# Rbpms2, RNA binding protein, mRNA processing factor 2, Rattus norvegicus

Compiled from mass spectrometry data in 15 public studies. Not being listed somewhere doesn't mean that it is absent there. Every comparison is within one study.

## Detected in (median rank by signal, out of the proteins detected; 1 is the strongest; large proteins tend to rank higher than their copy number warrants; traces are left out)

- primitive heart tube | rank 1800 of 7100 (1 study)
- atrial cardiomyocytes | rank 1900 of 4400 (1 study)
- kidney | rank 2800 of 7300 (3 studies, 1800 to 3500)
- heart primordium | rank 2800 of 7200 (1 study)
- heart | rank 2800 of 6400 (3 studies, 2600 to 3000)
- heart left ventricle | rank 2300 of 3900 (1 study)
- kidney tubules | rank 2900 of 5900 (1 study)
- liver | rank 2600 of 4600 (3 studies, 2400 to 2700)
- right ventricle | rank 3000 of 5300 (1 study)
- cardiomyocytes | rank 3100 of 5500 (1 study)
- left ventricle | rank 3100 of 5400 (1 study)
- left atrium | rank 3300 of 5600 (1 study)
- right atrium | rank 3500 of 5700 (1 study)

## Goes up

- hearts of young Sprague-Dawley rats, males and females pooled; doxorubicin vs saline: 1.7-fold (n=6)

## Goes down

- neonatal rat ventricular myocytes in culture; Tbx18 transduction vs GFP transduction: 1.6-fold (n=5)